RPS21B Small ribosomal subunit protein eS21z in Arabidopsis thaliana

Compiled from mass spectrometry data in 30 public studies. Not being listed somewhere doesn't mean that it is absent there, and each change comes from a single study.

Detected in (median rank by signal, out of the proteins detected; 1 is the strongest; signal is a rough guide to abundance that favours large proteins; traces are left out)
  dry seed: rank 180 of 2800 (1 study)
  whole plant: rank 770 of 4600 (4 studies, 200 to 1300)
  shoot: rank 900 of 3400 (2 studies, 280 to 1500)
  seedling: rank 1300 of 4000 (11 studies, middle half 740 to 1500)
  rosette: rank 1300 of 3100 (2 studies, 1100 to 1500)
  leaf: rank 1600 of 3100 (6 studies, 190 to 1800)
  root: rank 2600 of 6600 (3 studies, 990 to 4400)

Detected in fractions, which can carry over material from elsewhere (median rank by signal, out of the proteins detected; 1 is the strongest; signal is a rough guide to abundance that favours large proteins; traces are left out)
  hypocotyl, membranes: rank 68 of 910 (1 study)

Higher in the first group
  seeds of Arabidopsis thaliana Col-0; 48 h vs 26 h after imbibition: 3.8× (n=3)
  rof1 rof2 double mutant Arabidopsis thaliana seedlings vs wild-type Arabidopsis thaliana seedlings; rof1 rof2 double mutant vs wild type, both at 22 °C: 2.9× (n=3)
  6-day-old Arabidopsis thaliana Col-0 seedlings; lincomycin vs untreated, in Col-0: 2.6× (n=3)

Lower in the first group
  leaves of 28-day-old Arabidopsis thaliana plants; pNHP1 line vs wild type: 1.5× (n=3)
  leaves of 28-day-old Arabidopsis thaliana plants; pNHP2 line vs wild type: 1.6× (n=3)
  shoots of 14-day-old Arabidopsis thaliana seedlings grown on MS Gelzan plates; proUBQ10::sfGFP-MfnG (OMY-producing) vs wild type: 1.6× (n=3)